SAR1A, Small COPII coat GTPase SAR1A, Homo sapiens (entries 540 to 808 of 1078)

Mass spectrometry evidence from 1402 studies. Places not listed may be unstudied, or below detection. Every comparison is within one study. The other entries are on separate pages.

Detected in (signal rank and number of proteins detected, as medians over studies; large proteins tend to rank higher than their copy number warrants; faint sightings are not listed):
lymphoblastoid cells	#1100 of 3600 (2 studies, 860 to 1300)
H1975 cells	#1000 of 3000 (1 study)
peripheral blood AML blasts	#1400 of 5500 (1 study)
SUP-T1 cells	#1000 of 3100 (1 study)
coronary artery endothelial cells	#1100 of 3900 (4 studies, 660 to 2700)
adrenal medulla	#900 of 2400 (1 study)
semen	#770 of 1800 (1 study)
CD3+ T cells	#1000 of 3100 (1 study)
pancreatic tumor stroma	#810 of 1900 (1 study)
umbilical cord blood	#860 of 2200 (1 study)
iris	#970 of 2800 (1 study)
MKN cells	#870 of 2200 (1 study)
PSN1 cells	#1800 of 8900 (1 study)
frontal cortex	#1300 of 5100 (2 studies, 1100 to 1600)
jejunal enterocytes	#1500 of 6200 (1 study)
HGEK-16 gingival keratinocytes (Homo sapiens with Aggregatibacter aphrophilus with Aggregatibacter actinomycetemcomitans)	#1100 of 3300 (1 study)
Hs 578T cells	#1400 of 5800 (1 study)
RC-K8 cells	#1700 of 7800 (1 study)
limbal epithelial stem cells	#1200 of 4100 (1 study)
mature monocyte-derived dendritic cells	#1200 of 3800 (1 study)
iPSC-derived neuronal cells	#1600 of 7600 (1 study)
KYSE-270 cells	#1700 of 8300 (1 study)
skull	#1300 of 5100 (1 study)
HGEK-16 gingival keratinocytes (Homo sapiens with Aggregatibacter aphrophilus)	#1100 of 3300 (1 study)
VCaP cells	#1500 of 6300 (2 studies, 1400 to 1600)
OCI-Ly1 cells	#1700 of 7900 (1 study)
monocyte-derived mature dendritic cells	#1200 of 3900 (1 study)
embryonic stem cells	#1600 of 7200 (5 studies, 460 to 2000)
liver spheroids	#1200 of 3700 (2 studies, 870 to 1400)
SGBS preadipocytes	#960 of 2600 (1 study)
LNCaP-abl cells	#820 of 1900 (1 study)
right atrium	#1400 of 5200 (2 studies, 1200 to 1500)
DAOY cells	#1500 of 5900 (2 studies, 1000 to 1900)
iPSC-derived cardiomyocytes	#1300 of 4600 (8 studies, middle half 810 to 1400)
ACH-3P cells	#970 of 2600 (1 study)
endometrial organoids	#620 of 1100 (1 study)
colon organoids	#1100 of 3300 (3 studies, 500 to 1200)
activated CD4+ T cells	#1100 of 3400 (1 study)
AsPC-1 cells	#1200 of 4000 (3 studies, 1100 to 2000)
293T cells	#1400 of 5400 (2 studies, 1300 to 1500)
UPMM2 cells	#1000 of 3000 (1 study)
CFPAC-1 cells	#900 of 2200 (2 studies, 560 to 1200)
regulatory T cells	#1100 of 3100 (1 study)
type 2 skeletal muscle fibers	#840 of 1900 (1 study)
differentiated neurons	#1100 of 3200 (1 study)
OCI-AML2 cells	#1400 of 5200 (2 studies)
sputum	#910 of 2200 (2 studies, 750 to 1100)
SIG-M5 cells	#1500 of 5800 (1 study)
gastric cancer cell lines	#1700 of 7500 (1 study)
glomerulus	#1000 of 2700 (2 studies, 820 to 1200)
BT-549 cells	#1500 of 5900 (4 studies, 530 to 2900)
naive B cells	#1100 of 3300 (2 studies, 1100 to 1200)
HGEK-16 gingival keratinocytes	#1100 of 3100 (1 study)
pericytes (Homo sapiens with Severe acute respiratory syndrome coronavirus 2)	#1600 of 6500 (1 study)
NCI-H838 cells	#1100 of 3100 (1 study)
maternal-fetal contact region	#680 of 1200 (1 study)
esophagus	#1300 of 4600 (4 studies, 460 to 2000)
BJ-5ta cells	#1600 of 6400 (1 study)
iPSC-derived podocytes	#1200 of 3400 (1 study)
NB1 cells	#1800 of 8300 (2 studies, 710 to 2900)
induced regulatory T cells	#1200 of 3500 (1 study)
OCI-AML5 cells	#1500 of 5900 (1 study)
bronchial epithelial cells	#1300 of 4600 (2 studies, 620 to 2100)
SW48 cells	#1200 of 3400 (1 study)
Capan-2 cells	#970 of 2400 (3 studies, 880 to 1300)
tear fluid	#1100 of 3000 (5 studies, 860 to 1700)
3D bone model	#1200 of 3300 (1 study)
H9 embryonic stem cells	#1300 of 4600 (1 study)
CD4+CCR6+ T cells	#1400 of 5000 (1 study)
neurons	#1500 of 5800 (1 study)
cerebellum	#1200 of 3500 (4 studies, 1100 to 2400)
TT cells	#1800 of 8100 (1 study)
UPMM3 cells	#1100 of 3200 (1 study)
RPTEC/TERT1 cells	#1200 of 3300 (2 studies, 1000 to 1300)
THP-1 cells (Homo sapiens with Mycobacterium marinum)	#1100 of 3100 (1 study)
brain	#1400 of 4500 (4 studies, 1000 to 2200)
craniopharyngioma	#1200 of 3600 (1 study)
NALM-6 cells	#1800 of 8100 (1 study)
C-33 A cells	#750 of 1400 (1 study)
SK-MEL-28 cells	#1700 of 7000 (2 studies, 1300 to 2100)
right atrial appendage	#1300 of 3900 (1 study)
proximal tubular epithelial cells	#1600 of 6400 (1 study)
oocytes	#890 of 1900 (1 study)
brainstem organoids	#1100 of 3000 (1 study)
trigeminal ganglion	#980 of 2300 (1 study)
EBC-1 cells	#1400 of 5000 (2 studies, 1000 to 1900)
bone marrow mesenchymal stem cells	#1300 of 4000 (3 studies, 620 to 4900)
fibroblasts (Homo sapiens with Murine respirovirus)	#1800 of 7300 (1 study)
imBMEP-A cells	#1200 of 3500 (1 study)
tonsil	#1200 of 3600 (2 studies, 960 to 1500)
entorhinal cortex	#1400 of 4800 (1 study)
U937 cells	#1500 of 5400 (6 studies, 1100 to 2800)
epithelium overlying fibroblastic foci	#1000 of 2500 (1 study)
HFFF-TERT fibroblasts (Homo sapiens with Vaccinia virus)	#1700 of 6900 (2 studies, 640 to 2800)
HPB-ALL cells	#1200 of 3200 (1 study)
head and neck squamous cell carcinoma tumor	#2000 of 9200 (1 study)
thymus	#1200 of 3100 (1 study)
prefrontal cortex	#2000 of 8500 (1 study)
trophoblast stem cells	#1400 of 4400 (1 study)
HFE cells	#860 of 1700 (1 study)
amniotic fluid cells	#1100 of 2700 (1 study)
CD8+ T cells	#1100 of 2600 (3 studies, 370 to 1200)
breast cell lines	#1000 of 2300 (1 study)
MEG-01 cells	#1800 of 7300 (2 studies, 1300 to 2300)
type 1 skeletal muscle fibers	#920 of 1900 (1 study)
LN-229 cells	#1100 of 2900 (1 study)
monocyte-derived mature dendritic cells (Homo sapiens with Human alphaherpesvirus 1)	#1300 of 3900 (1 study)
epidermal keratinocytes	#1200 of 2900 (3 studies, 640 to 1500)
lung microvascular endothelial cells	#1400 of 4600 (1 study)
drain fluid	#820 of 1500 (1 study)
meninges	#1100 of 2400 (1 study)
left atrial appendage	#1000 of 2200 (1 study)
podocytes	#1100 of 2700 (2 studies, 750 to 1500)
testis	#1400 of 3900 (2 studies, 720 to 2000)
cardiac fibroblasts	#1200 of 3200 (2 studies, 480 to 2000)
follicular fluid	#680 of 980 (1 study)
cerebral cortex	#1600 of 5500 (5 studies, 1100 to 2000)
HPDE cells	#1100 of 2500 (1 study)
kidney	#1200 of 3100 (8 studies, middle half 1100 to 1900)
exocrine pancreas	#1700 of 5800 (2 studies, 450 to 2900)
NCI-H1568 cells	#1900 of 7200 (1 study)
hematopoietic stem cells	#1300 of 3500 (1 study)
sonicate fluid	#1200 of 2700 (1 study)
premotor cortex	#1300 of 3700 (1 study)
epidermis	#1100 of 2300 (3 studies, 740 to 1500)
HK-2 cells (Homo sapiens with Severe acute respiratory syndrome coronavirus 2)	#1500 of 4300 (1 study)
temporal artery	#1400 of 4200 (1 study)
KG-1a cells	#1700 of 6000 (1 study)
cerebellar cortex	#860 of 1500 (1 study)
jejunal enteroids	#1800 of 6700 (1 study)
jejunal mucosa	#1800 of 6400 (1 study)
SeAx cells	#1300 of 3500 (1 study)
heart left ventricle	#1400 of 4000 (4 studies, 960 to 2100)
N/TERT-1 keratinocytes	#1800 of 6900 (1 study)
epidermis of skin equivalent	#1400 of 3700 (1 study)
iPSC-derived cortical neurons	#1700 of 5500 (2 studies, 920 to 2400)
skeletal muscle fibers	#1100 of 2400 (3 studies, 580 to 1300)
OMM2.5 cells	#1300 of 3400 (1 study)
PL45 cells	#1100 of 2500 (1 study)
white matter	#1300 of 3100 (4 studies, 620 to 1900)
BPH1 cells	#900 of 1600 (1 study)
sperm	#1500 of 4000 (7 studies, 440 to 2900)
HFFF-TERT fibroblasts	#1900 of 6900 (2 studies, 620 to 3200)
nasal mucosa	#1400 of 4000 (1 study)
intermediate monocytes	#1500 of 4100 (1 study)
Huh7 cells (Homo sapiens with Dengue virus)	#980 of 1800 (1 study)
THP-1 macrophages (Homo sapiens with Vaccinia virus)	#2000 of 7200 (1 study)
left ventricle	#1600 of 5000 (3 studies, 1200 to 2500)
Kasumi-1 cells	#1600 of 4500 (3 studies, 900 to 2800)
Patu-T cells	#1200 of 2800 (1 study)
soleus muscle	#1600 of 4700 (2 studies, 1200 to 2000)
embryoid bodies	#2000 of 7200 (1 study)
parietal cortex	#1400 of 3700 (1 study)
OKF6/TERT1 cells	#1500 of 4100 (1 study)
brainstem	#1500 of 4000 (1 study)
GSC456 glioblastoma stem cells	#2000 of 7000 (1 study)
NUGC cells	#1100 of 2200 (1 study)
HFF cells infected with parasites (Toxoplasma gondii with Homo sapiens)	#1500 of 4000 (1 study)
midbrain organoids	#1600 of 4400 (2 studies, 1200 to 2000)
cancer cell lines	#2000 of 6900 (2 studies, 1900 to 2100)
infrarenal aorta	#1200 of 2300 (1 study)
cultured breast cell line	#2000 of 6900 (1 study)
myocardium	#1300 of 2800 (1 study)
SU-DIPGXIII cells	#1200 of 2600 (1 study)
SW1463 cells	#2300 of 8600 (1 study)
glioblastoma stem cells	#1300 of 2900 (2 studies, 1100 to 1500)
BT-474 cells	#1900 of 6100 (3 studies, 770 to 3200)
U1 cells (Homo sapiens with Human immunodeficiency virus 1)	#2000 of 6400 (1 study)
monocytes	#1300 of 2900 (4 studies, 940 to 1700)
carotid artery	#1100 of 2200 (1 study)
Huh7 cells (Homo sapiens with MERS coronavirus)	#2000 of 6900 (1 study)
occipital cortex	#1500 of 3800 (1 study)
MEL202 R625G-DEG cells	#2200 of 7900 (1 study)
Huh7 cells (Homo sapiens with Severe acute respiratory syndrome coronavirus 2)	#1900 of 5900 (2 studies, 1700 to 2100)
Huh7 cells (Homo sapiens with SARS coronavirus)	#2000 of 6500 (1 study)
H1944 cells	#1300 of 2700 (1 study)
skeletal muscle	#1400 of 3100 (6 studies, 610 to 2000)
telencephalic organoids	#1900 of 5900 (1 study)
interventricular septum	#1900 of 5400 (1 study)
retinal pigment epithelium	#2100 of 7100 (1 study)
A431/CCKBR cells	#1500 of 3500 (1 study)
HCCLM3 cells	#1900 of 5800 (1 study)
WM-266-4 cells	#1300 of 2500 (1 study)
NCI-H292 cells	#1200 of 2000 (1 study)
kidney tubulointerstitium	#2100 of 6800 (1 study)
BeWo b30 cells	#1500 of 3400 (1 study)
honeycomb cyst airway	#1500 of 3500 (1 study)
fibroblastic foci	#1300 of 2700 (1 study)
Huh7 cells (Homo sapiens with Zika virus)	#1100 of 1800 (1 study)
choroid plexus organoids	#2100 of 6300 (1 study)
small airway	#1300 of 2600 (1 study)
RD cells (Homo sapiens with Enterovirus A71)	#1300 of 2600 (1 study)
skin tumor	#1600 of 3500 (2 studies, 260 to 2900)
A549 cells (Homo sapiens with Severe acute respiratory syndrome coronavirus 2)	#1700 of 4100 (4 studies, 610 to 2400)
NCH82 cells	#1400 of 2600 (1 study)
Burkitt lymphoma tumor	#1900 of 4900 (1 study)
prostate tumor xenograft	#1000 of 1500 (1 study)
naive pluripotent stem cells	#1800 of 4300 (1 study)
D283 Med cells	#2600 of 9600 (1 study)
ileum	#1600 of 3500 (1 study)
heart	#1600 of 3500 (4 studies, 740 to 1900)
LX-2 cells	#2300 of 7300 (2 studies, 580 to 4100)
SU.86.86 cells	#2400 of 7900 (1 study)
oral squamous cell carcinoma	#1900 of 4600 (1 study)
kidney cortex	#1900 of 4600 (2 studies, 1600 to 2200)
OCI cells	#1500 of 2900 (1 study)
92-1 cells	#1500 of 2900 (1 study)
colon mucosa	#1700 of 3700 (4 studies, 770 to 2400)
exocrine pancreas parenchyma	#1400 of 2500 (1 study)
colon submucosa/wall	#1500 of 3000 (1 study)
TEX cells	#2300 of 6800 (1 study)
ventricular zone	#1400 of 2600 (1 study)
Purkinje cells	#1600 of 3400 (1 study)
HFFF-TERT fibroblasts (Homo sapiens with Human betaherpesvirus 5)	#2400 of 7000 (2 studies, 2000 to 2800)
cartilage chondrocytes	#1600 of 3100 (1 study)
UPMD2 cells	#1600 of 3200 (1 study)
mural thrombus	#1200 of 1700 (1 study)
metastatic pancreatic ductal adenocarcinoma tumor	#2400 of 7000 (1 study)
hippocampus	#1900 of 4200 (3 studies, 920 to 2200)
1411H cells	#1300 of 2100 (1 study)
peripheral blood leukocytes	#1900 of 4100 (1 study)
endometrium	#1800 of 4000 (1 study)
uterine fluid	#1400 of 2400 (1 study)
blood	#1700 of 3400 (1 study)
bone marrow leukemic blasts	#1400 of 2200 (1 study)
SW1710 cells	#1500 of 2500 (1 study)
CHME3 cells	#1900 of 3800 (1 study)
NCI-H23 cells	#2200 of 5400 (2 studies, 200 to 4300)
LS180 cells	#3200 of 11000 (1 study)
alveolar type 2 epithelial cells	#1500 of 2600 (1 study)
AC16 cells (Homo sapiens with Severe acute respiratory syndrome coronavirus 2)	#2000 of 4400 (1 study)
MDA-MB-231-LM2 cells	#2300 of 5600 (1 study)
vertebra bone marrow	#2300 of 5400 (1 study)
perirhinal cortex	#2200 of 4900 (1 study)
pleura	#2300 of 5500 (1 study)
cortical plate	#1600 of 2600 (1 study)
diffuse intrinsic pontine glioma cells	#1600 of 2600 (1 study)
451Lu cells	#2000 of 4000 (1 study)
cervical squamous cell carcinoma cells	#2500 of 6300 (1 study)
cortical neurons	#1500 of 2200 (1 study)
tumor	#2600 of 6200 (1 study)
BxPC-3 cells	#1900 of 3300 (3 studies, 1300 to 2000)
dermal microvascular endothelial cells	#2700 of 6700 (2 studies, 920 to 4400)
KBM-7 cells	#2900 of 7500 (1 study)
MCF7 and T47D cells	#2900 of 7400 (1 study)
iPSC-derived astrocytes (Homo sapiens with JC polyomavirus)	#3000 of 7600 (1 study)
MCF7-TR cells	#2000 of 3100 (1 study)
monocytes (Homo sapiens with Zika virus)	#1900 of 2800 (1 study)
temporal lobe	#2200 of 3800 (1 study)
1BR3-hTERT cells	#3100 of 7400 (1 study)
SNU-423 cells	#2900 of 6600 (1 study)
medulla oblongata	#1900 of 2900 (1 study)
olfactory bulb	#1900 of 2700 (1 study)
pelvis bone marrow	#2800 of 5500 (1 study)
iPSC-derived cardioids	#2500 of 4600 (1 study)
ovarian clear cell carcinoma cells	#3000 of 6100 (1 study)
JJN-3 cells	#3600 of 8400 (1 study)
K029A cells	#3100 of 6300 (1 study)
KM12L4a cells	#3000 of 5600 (1 study)
urothelial cells (Homo sapiens with BK polyomavirus)	#3500 of 7500 (1 study)
synovial membrane	#3400 of 7000 (1 study)
SNU-C5 cells (Homo sapiens with Escherichia coli)	#3900 of 9100 (1 study)
renal proximal tubular epithelial cells	#3600 of 7500 (1 study)
renal proximal tubular epithelial cells (Homo sapiens with BK polyomavirus)	#3600 of 7500 (1 study)
urothelial cells	#3700 of 7500 (1 study)
NCI-H929 cells	#4000 of 8500 (1 study)
SNU-C5 cells	#3800 of 8000 (1 study)
Hep3B2.1-7 cells	#3500 of 6600 (1 study)
iPSC-derived neural cells	#4000 of 8300 (1 study)